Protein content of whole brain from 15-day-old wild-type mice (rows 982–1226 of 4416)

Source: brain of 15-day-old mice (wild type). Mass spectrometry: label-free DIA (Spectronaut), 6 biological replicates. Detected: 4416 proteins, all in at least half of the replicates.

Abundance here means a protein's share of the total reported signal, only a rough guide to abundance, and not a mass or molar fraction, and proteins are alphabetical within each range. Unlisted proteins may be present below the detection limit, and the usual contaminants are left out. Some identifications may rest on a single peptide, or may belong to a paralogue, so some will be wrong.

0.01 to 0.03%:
- Acaca – Acetyl-CoA carboxylase 1 [Q5SWU9]
- Acadl – Long-chain specific acyl-CoA dehydrogenase, mitochondrial [P51174]
- Acadm – Medium-chain specific acyl-CoA dehydrogenase, mitochondrial [P45952]
- Acot13 – Acyl-coenzyme A thioesterase 13 [Q9CQR4]
- Acsl1 – Long-chain-fatty-acid--CoA ligase 1 [P41216]
- Ak5 – Adenylate kinase isoenzyme 5 [Q920P5]
- Akap12 – A-kinase anchor protein 12 [Q9WTQ5]
- Aldh4a1 – Delta-1-pyrroline-5-carboxylate dehydrogenase, mitochondrial [Q8CHT0]
- Ank3 – Ankyrin-3 [G5E8K5]
- Anxa3 – Annexin A3 [O35639]
- Ap3m2 – AP-3 complex subunit mu-2 [Q8R2R9]
- Arfip2 – Arfaptin-2 [Q8K221]
- Arhgap35 – Rho GTPase-activating protein 35 [Q91YM2]
- Atcay – Caytaxin [Q8BHE3]
- Atp5me – ATP synthase F(0) complex subunit e, mitochondrial [Q06185]
- Atp6v1g1 – V-type proton ATPase subunit G 1 [Q9CR51]
- Atp8a1 – Phospholipid-transporting ATPase IA [P70704]
- Auh – Methylglutaconyl-CoA hydratase, mitochondrial [Q9JLZ3]
- Brsk1 – Serine/threonine-protein kinase BRSK1 [Q5RJI5]
- Btf3l4 – Transcription factor BTF3 homolog 4 [Q9CQH7]
- Bub3 – Mitotic checkpoint protein BUB3 [Q9WVA3]
- Calb1 – Calbindin [P12658]
- Calu – Calumenin [O35887]
- Capn2 – Calpain-2 catalytic subunit [O08529]
- Cdc42 – Cell division control protein 42 homolog [P60766]
- Cdv3 – Protein CDV3 [Q4VAA2]
- Cenpv – Centromere protein V [Q9CXS4]
- Chchd6 – MICOS complex subunit Mic25 [Q91VN4]
- Chmp4b – Charged multivesicular body protein 4b [Q9D8B3]
- Chordc1 – Cysteine and histidine-rich domain-containing protein 1 [Q9D1P4]
- Coasy – Bifunctional coenzyme A synthase [Q9DBL7]
- Cops8 – COP9 signalosome complex subunit 8 [Q8VBV7]
- Cox7c – Cytochrome c oxidase subunit 7C, mitochondrial [P17665]
- Cryl1 – Lambda-crystallin homolog [Q99KP3]
- Cul3 – Cullin-3 [Q9JLV5]
- Cxadr – Coxsackievirus and adenovirus receptor homolog [P97792]
- Ddah2 – Putative hydrolase DDAH2 [Q99LD8]
- Ddx46 – Probable ATP-dependent RNA helicase DDX46 [Q569Z5]
- Ddx6 – Probable ATP-dependent RNA helicase DDX6 [P54823]
- Denr – Density-regulated protein [Q9CQJ6]
- Dnajc5 – DnaJ homolog subfamily C member 5 [P60904]
- Dync1li2 – Cytoplasmic dynein 1 light intermediate chain 2 [Q6PDL0]
- Dynll1 – Dynein light chain 1, cytoplasmic [P63168]
- Eea1 – Early endosome antigen 1 [Q8BL66]
- Eif2s2 – Eukaryotic translation initiation factor 2 subunit 2 [Q99L45]
- Eif3g – Eukaryotic translation initiation factor 3 subunit G [Q9Z1D1]
- Eif3j1/Eif3j2 – Eukaryotic translation initiation factor 3 subunit J-A [Q3UGC7]
- Eif4e – Eukaryotic translation initiation factor 4E [P63073]
- Eif5 – Eukaryotic translation initiation factor 5 [P59325]
- Eif5a – Eukaryotic translation initiation factor 5A-1 [P63242]
- Etf1 – Eukaryotic peptide chain release factor subunit 1 [Q8BWY3]
- Ewsr1 – RNA-binding protein EWS [Q61545]
- Exoc1 – Exocyst complex component 1 [Q8R3S6]
- Exoc4 – Exocyst complex component 4 [O35382]
- Exoc8 – Exocyst complex component 8 [Q6PGF7]
- FAM120A – Constitutive coactivator of PPAR-gamma-like protein 1 [Q6A0A9]
- Fau – Ubiquitin-like FUBI-ribosomal protein eS30 fusion protein [P62862]
- Fbxo41 – F-box only protein 41 [Q6NS60]
- Fdps – Farnesyl pyrophosphate synthase [Q920E5]
- Fkbp2 – Peptidyl-prolyl cis-trans isomerase FKBP2 [P45878]
- G3bp1 – Ras GTPase-activating protein-binding protein 1 [P97855]
- G6pdx – Glucose-6-phosphate 1-dehydrogenase X [Q00612]
- Gabarapl2 – Gamma-aminobutyric acid receptor-associated protein-like 2 [P60521]
- Gabbr2 – Gamma-aminobutyric acid type B receptor subunit 2 [Q80T41]
- Gabra1 – Gamma-aminobutyric acid receptor subunit alpha-1 [P62812]
- Gatd1 – Glutamine amidotransferase-like class 1 domain-containing protein 1 [Q8BFQ8]
- Gcn1 – Stalled ribosome sensor GCN1 [E9PVA8]
- Gfus – GDP-L-fucose synthase [P23591]
- Glrx5 – Glutaredoxin-related protein 5, mitochondrial [Q80Y14]
- Gnao1 – Guanine nucleotide-binding protein G(o) subunit alpha [P18872]
- Gng4 – Guanine nucleotide-binding protein G(I)/G(S)/G(O) subunit gamma-4 [P50153]
- Gng7 – Guanine nucleotide-binding protein G(I)/G(S)/G(O) subunit gamma-7 [Q61016]
- Grhpr – Glyoxylate reductase/hydroxypyruvate reductase [Q91Z53]
- Gria1 – Glutamate receptor 1 [P23818]
- Gsk3a – Glycogen synthase kinase-3 alpha [Q2NL51]
- Gspt1 – Eukaryotic peptide chain release factor GTP-binding subunit ERF3A [Q8R050]
- Gsr – Glutathione reductase, mitochondrial [P47791]
- Gsta4 – Glutathione S-transferase A4 [P24472]
- Hcfc1 – Host cell factor 1 [Q61191]
- Hdgf – Hepatoma-derived growth factor [P51859]
- Hdgfl3 – Hepatoma-derived growth factor-related protein 3 [Q9JMG7]
- Hebp1 – Heme-binding protein 1 [Q9R257]
- Hnrnpll – Heterogeneous nuclear ribonucleoprotein L-like [Q921F4]
- Hook3 – Protein Hook homolog 3 [Q8BUK6]
- Hpcal1 – Hippocalcin-like protein 1 [P62748]
- Hsbp1 – Heat shock factor-binding protein 1 [Q9CQZ1]
- Ipo7 – Importin-7 [Q9EPL8]
- Ipo9 – Importin-9 [Q91YE6]
- Khdrbs1 – KH domain-containing, RNA-binding, signal transduction-associated protein 1 [Q60749]
- Khdrbs3 – KH domain-containing, RNA-binding, signal transduction-associated protein 3 [Q9R226]
- Kif21b – Kinesin-like protein KIF21B [Q9QXL1]
- Lgalsl – Galectin-related protein [Q8VED9]
- Lrpap1 – Alpha-2-macroglobulin receptor-associated protein [P55302]
- Lrrc47 – Leucine-rich repeat-containing protein 47 [Q505F5]
- Lsr – Lipolysis-stimulated lipoprotein receptor [Q99KG5]
- Maoa – Amine oxidase [flavin-containing] A [Q64133]
- Map1lc3a – Microtubule-associated protein 1 light chain 3 alpha [Q91VR7]
- Mat2b – Methionine adenosyltransferase 2 subunit beta [Q99LB6]
- Metap2 – Methionine aminopeptidase 2 [O08663]
- Mgll – Monoglyceride lipase [O35678]
- Mgst3 – Glutathione S-transferase 3, mitochondrial [Q9CPU4]
- Mob4 – MOB-like protein phocein [Q6PEB6]
- Mpi – Mannose-6-phosphate isomerase [Q924M7]
- Msn – Moesin [P26041]
- Mtch2 – Mitochondrial carrier homolog 2 [Q791V5]
- Mtcl2 – Microtubule cross-linking factor 2 [E1U8D0]
- Nampt – Nicotinamide phosphoribosyltransferase [Q99KQ4]
- Nap1l1 – Nucleosome assembly protein 1-like 1 [P28656]
- Ndufa13 – NADH dehydrogenase [ubiquinone] 1 alpha subcomplex subunit 13 [Q9ERS2]
- Ndufb4 – NADH dehydrogenase [ubiquinone] 1 beta subcomplex subunit 4 [Q9CQC7]
- Ndufb9 – NADH dehydrogenase [ubiquinone] 1 beta subcomplex subunit 9 [Q9CQJ8]
- Ndufc2 – NADH dehydrogenase [ubiquinone] 1 subunit C2 [Q9CQ54]
- Ndufs4 – NADH dehydrogenase [ubiquinone] iron-sulfur protein 4, mitochondrial [Q9CXZ1]
- Ndufs5 – NADH dehydrogenase [ubiquinone] iron-sulfur protein 5 [Q99LY9]
- Ndufs7 – NADH dehydrogenase [ubiquinone] iron-sulfur protein 7, mitochondrial [Q9DC70]
- Nebl – LIM zinc-binding domain-containing Nebulette [Q9DC07]
- Nectin1 – Nectin-1 [Q9JKF6]
- Nedd4 – E3 ubiquitin-protein ligase NEDD4 [P46935]
- Nfu1 – NFU1 iron-sulfur cluster scaffold homolog, mitochondrial [Q9QZ23]
- Nipsnap2 – Protein NipSnap homolog 2 [O55126]
- Nmt1 – Glycylpeptide N-tetradecanoyltransferase 1 [O70310]
- Nrdc – Nardilysin [Q8BHG1]
- Nrxn2 – Neurexin-2 [E9Q7X7]
- Nt5c – 5'(3')-deoxyribonucleotidase, cytosolic type [Q9JM14]
- Nudt21 – Cleavage and polyadenylation specificity factor subunit 5 [Q9CQF3]
- Nutf2 – Nuclear transport factor 2 [P61971]
- Oga – Protein O-GlcNAcase [Q9EQQ9]
- Pacsin2 – Protein kinase C and casein kinase substrate in neurons protein 2 [Q9WVE8]
- Pafah1b1 – Platelet-activating factor acetylhydrolase IB subunit beta [P63005]
- Pcca – Propionyl-CoA carboxylase alpha chain, mitochondrial [Q91ZA3]
- Pdpk1 – 3-phosphoinositide-dependent protein kinase 1 [Q9Z2A0]
- Pfdn1 – Prefoldin subunit 1 [Q9CWM4]
- Pfdn2 – Prefoldin subunit 2 [O70591]
- Pitpnm2 – Membrane-associated phosphatidylinositol transfer protein 2 [Q6ZPQ6]
- Plcl2 – Inactive phospholipase C-like protein 2 [Q8K394]
- Plpbp – Pyridoxal phosphate homeostasis protein [Q9Z2Y8]
- Pmm1 – Phosphomannomutase 1 [O35621]
- Pnp – Purine nucleoside phosphorylase [P23492]
- Por – NADPH--cytochrome P450 reductase [P37040]
- Ppfia3 – Liprin-alpha-3 [P60469]
- Ppp1cc – Serine/threonine-protein phosphatase PP1-gamma catalytic subunit [P63087]
- Ppp1r21 – Protein phosphatase 1 regulatory subunit 21 [Q3TDD9]
- Prkar1a – cAMP-dependent protein kinase type I-alpha regulatory subunit [Q9DBC7]
- Prkca – Protein kinase C alpha type [P20444]
- Prmt1 – Protein arginine N-methyltransferase 1 [Q9JIF0]
- Prrt1 – Proline-rich transmembrane protein 1 [O35449]
- Prxl2a – Peroxiredoxin-like 2A [Q9CYH2]
- Prxl2b – Prostamide/prostaglandin F synthase [Q9DB60]
- Psmd7 – 26S proteasome non-ATPase regulatory subunit 7 [P26516]
- Psmd8 – 26S proteasome non-ATPase regulatory subunit 8 [Q9CX56]
- Psme1 – Proteasome activator complex subunit 1 [P97371]
- Ptk2b – Protein-tyrosine kinase 2-beta [Q9QVP9]
- Ptpn23 – Tyrosine-protein phosphatase non-receptor type 23 [Q6PB44]
- Ptprs – Receptor-type tyrosine-protein phosphatase S [B0V2N1]
- Puf60 – Poly(U)-binding-splicing factor PUF60 [Q3UEB3]
- Pzp – Pregnancy zone protein [Q61838]
- Qars1 – Glutamine--tRNA ligase [Q8BML9]
- Rab18 – Ras-related protein Rab-18 [P35293]
- Rab1b – Ras-related protein Rab-1B [Q9D1G1]
- Rab3c – Ras-related protein Rab-3C [P62823]
- Rab3gap2 – Rab3 GTPase-activating protein non-catalytic subunit [Q8BMG7]
- Rab5c – Ras-related protein Rab-5C [P35278]
- Rac3 – Ras-related C3 botulinum toxin substrate 3 [P60764]
- Ranbp3 – Ran-binding protein 3 [Q9CT10]
- Rapgef2 – Rap guanine nucleotide exchange factor 2 [Q8CHG7]
- Rbbp9 – Serine hydrolase RBBP9 [O88851]
- Rheb – GTP-binding protein Rheb [Q921J2]
- Rida – 2-iminobutanoate/2-iminopropanoate deaminase [P52760]
- Rnh1 – Ribonuclease inhibitor [Q91VI7]
- Rpa2 – Replication protein A 32 kDa subunit [Q62193]
- Rpl17 – Large ribosomal subunit protein uL22 [Q9CPR4]
- Rpl21 – Large ribosomal subunit protein eL21 [O09167]
- Rpl28 – Large ribosomal subunit protein eL28 [P41105]
- Rpl38 – Large ribosomal subunit protein eL38 [Q9JJI8]
- Rpl6 – Large ribosomal subunit protein eL6 [P47911]
- Rpl7 – Large ribosomal subunit protein uL30 [P14148]
- Rpn1 – Dolichyl-diphosphooligosaccharide--protein glycosyltransferase subunit 1 [Q91YQ5]
- Rps15 – Small ribosomal subunit protein uS19 [P62843]
- Samm50 – Sorting and assembly machinery component 50 homolog [Q8BGH2]
- Scamp5 – Secretory carrier-associated membrane protein 5 [Q9JKD3]
- Sccpdh – Saccharopine dehydrogenase-like oxidoreductase [Q8R127]
- Scg3 – Secretogranin-3 [P47867]
- Sf1 – Splicing factor 1 [Q64213]
- Sf3a1 – Splicing factor 3A subunit 1 [Q8K4Z5]
- Sf3b1 – Splicing factor 3B subunit 1 [Q99NB9]
- Sfxn5 – Sideroflexin-5 [Q925N0]
- Sh3gl1 – Endophilin-A2 [Q62419]
- Slc32a1 – Vesicular inhibitory amino acid transporter [O35633]
- Slc8a1 – Sodium/calcium exchanger 1 [P70414]
- Smap2 – Stromal membrane-associated protein 2 [Q7TN29]
- Snrpa – U1 small nuclear ribonucleoprotein A [Q62189]
- Snx2 – Sorting nexin-2 [Q9CWK8]
- Snx4 – Sorting nexin-4 [Q91YJ2]
- Sparcl1 – SPARC-like protein 1 [P70663]
- Srrt – Serrate RNA effector molecule homolog [Q99MR6]
- Ssb – Lupus La protein homolog [P32067]
- Strn3 – Striatin-3 [Q9ERG2]
- Tbc1d24 – TBC1 domain family member 24 [Q3UUG6]
- Thrap3 – Thyroid hormone receptor-associated protein 3 [Q569Z6]
- Tnks1bp1 – 182 kDa tankyrase-1-binding protein [P58871]
- Tpd52l2 – Tumor protein D54 [Q9CYZ2]
- Tpr – Nucleoprotein TPR [F6ZDS4]
- Tsg101 – Tumor susceptibility gene 101 protein [Q61187]
- Tsn – Translin [Q62348]
- Ttr – Transthyretin [P07309]
- Txnrd1 – Thioredoxin reductase 1, cytoplasmic [Q9JMH6]
- Uba2 – SUMO-activating enzyme subunit 2 [Q9Z1F9]
- Ubqln2 – Ubiquilin-2 [Q9QZM0]
- Ubxn2b – UBX domain-containing protein 2B [Q0KL01]
- Uqcr10 – Cytochrome b-c1 complex subunit 9 [Q8R1I1]
- Vat1l – Synaptic vesicle membrane protein VAT-1 homolog-like [Q80TB8]
- Vdac1 – Non-selective voltage-gated ion channel VDAC1 [Q60932]
- Vps45 – Vacuolar protein sorting-associated protein 45 [P97390]
- Xpo1 – Exportin-1 [Q6P5F9]

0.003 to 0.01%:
- Abce1 – ATP-binding cassette sub-family E member 1 [P61222]
- Akr7a2 – Aflatoxin B1 aldehyde reductase member 2 [Q8CG76]
- Apoo – MICOS complex subunit Mic26 [Q9DCZ4]
- Capza1 – F-actin-capping protein subunit alpha-1 [P47753]
- Crkl – Crk-like protein [P47941]
- Csrp1 – Cysteine and glycine-rich protein 1 [P97315]
- Cyb5r3 – NADH-cytochrome b5 reductase 3 [Q9DCN2]
- Eloc – Elongin-C [P83940]
- Gad1 – Glutamate decarboxylase 1 [P48318]
- Glg1 – Golgi apparatus protein 1 [Q61543]
- Hip1 – Huntingtin-interacting protein 1 [Q8VD75]
- Hk1 – Hexokinase-1 [P17710]
- Inpp1 – Inositol polyphosphate 1-phosphatase [P49442]
- Lin7b – Protein lin-7 homolog B [O88951]
- Ndufb7 – NADH dehydrogenase [ubiquinone] 1 beta subcomplex subunit 7 [Q9CR61]
- Nptx1 – Neuronal pentraxin-1 [Q62443]
- Pcyt2 – Ethanolamine-phosphate cytidylyltransferase [Q922E4]
- Pde1b – Dual specificity calcium/calmodulin-dependent 3',5'-cyclic nucleotide phosphodiesterase 1B [Q01065]
- Phactr1 – Phosphatase and actin regulator 1 [Q2M3X8]
- Phyhipl – Phytanoyl-CoA hydroxylase-interacting protein-like [Q8BGT8]
- Pkia – cAMP-dependent protein kinase inhibitor alpha [P63248]
- Prex1 – Phosphatidylinositol 3,4,5-trisphosphate-dependent Rac exchanger 1 protein [Q69ZK0]
- Prkar1b – cAMP-dependent protein kinase type I-beta regulatory subunit [P12849]
- Rdx – Radixin [P26043]
- Snrnp70 – U1 small nuclear ribonucleoprotein 70 kDa [Q62376]
- Tprg1l – Tumor protein p63-regulated gene 1-like protein [Q9DBS2]
- Ttll12 – Tubulin--tyrosine ligase-like protein 12 [Q3UDE2]
- Tufm – Elongation factor Tu, mitochondrial [Q8BFR5]
- U2af1 – Splicing factor U2AF 35 kDa subunit [Q9D883]
- U2af2 – Splicing factor U2AF 65 kDa subunit [P26369]
- Ubl4a – Ubiquitin-like protein 4A [P21126]